heterogeneous nuclear ribonucleoprotein A3 isoform X5 (XP_020930797.1) in Sus scrofa

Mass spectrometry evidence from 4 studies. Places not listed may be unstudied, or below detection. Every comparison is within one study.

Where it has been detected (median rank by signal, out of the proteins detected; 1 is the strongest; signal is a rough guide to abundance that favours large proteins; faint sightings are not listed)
- muscle satellite cells — no. 120 of 2700 (1 study)
- mandibular alveolar bone — no. 62 of 400 (1 study)
- maxillary alveolar bone — no. 100 of 430 (1 study)
- skeletal muscle (thigh) — no. 290 of 1700 (1 study)
- skeletal muscle (upper arm) — no. 310 of 1600 (1 study)
- skeletal muscle — no. 390 of 1800 (2 studies, 340 to 450)
- heart — no. 390 of 1700 (1 study)
- triceps brachii muscle — no. 660 of 950 (1 study)

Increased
- skeletal muscle of domestic pigs | DMD exon 52 deletion vs wild type, 4 months old | 2.7-fold (n=4)